**ralgapa1 Ral GTPase activating protein, alpha subunit 1 (catalytic) in Danio rerio [ENSDARP00000101097]**

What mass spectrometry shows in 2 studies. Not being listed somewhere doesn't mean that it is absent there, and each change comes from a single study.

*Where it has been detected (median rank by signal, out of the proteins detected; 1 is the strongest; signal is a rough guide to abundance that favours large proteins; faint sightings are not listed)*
ventricle  rank 2700 of 5000 (1 study)
atrium  rank 3100 of 5300 (1 study)
sperm  rank 3300 of 4700 (1 study)